## H16_B2498 (Intracellular protease/amidase) in Cupriavidus necator

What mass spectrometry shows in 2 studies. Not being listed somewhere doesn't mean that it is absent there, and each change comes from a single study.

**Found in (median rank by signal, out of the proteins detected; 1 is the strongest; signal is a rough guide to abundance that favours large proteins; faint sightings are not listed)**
- cultured cells: rank 560 of 3100 (2 studies, 270 to 850)

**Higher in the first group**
- 5% CO2 vs 0.05% CO2 — Cupriavidus necator H16 strain 2071 autotrophic cultures — 3.6× (n=3)

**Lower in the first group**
- dilution rate 0.25 per h vs 0.05 per h, both fructose-limited — Cupriavidus necator H16 cells from substrate-limited chemostats — 7.5× (n=4)
- dilution rate 0.25 per h vs 0.05 per h, both formate-limited — Cupriavidus necator H16 cells from substrate-limited chemostats — 5× (n=4)